sun-1, Sun domain-containing protein 1 in Caenorhabditis elegans [Q20924]

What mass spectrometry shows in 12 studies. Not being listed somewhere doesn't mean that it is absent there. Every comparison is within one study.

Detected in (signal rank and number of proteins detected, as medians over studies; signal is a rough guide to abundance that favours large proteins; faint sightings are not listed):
• gonad; rank 940 of 2500 (1 study)
• whole animal; rank 2300 of 5500 (2 studies)
• whole organism; rank 2300 of 4500 (3 studies, 1000 to 3000)
• young adult; rank 3300 of 5200 (2 studies, 2700 to 3800)
• whole body; rank 3400 of 5200 (3 studies, 1600 to 3500)

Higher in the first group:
• 1-day-old adult Caenorhabditis elegans wild-type worms | cisplatin (300 ug/ml, 6 h) vs untreated | 1.5-fold (n=4)

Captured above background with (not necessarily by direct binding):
• streptavidin pull-downs from whole-worm lysates of Caenorhabditis elegans | SUTU-7::TurboID pull-down vs rab-3 promoter TurboID control pull-down | quantified only in SUTU-7 TurboID (n=3)

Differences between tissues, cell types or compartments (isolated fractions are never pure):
• Caenorhabditis elegans | gonad vs intestine, single-worm tissue | quantified only in gonad, 1 worm (n=6)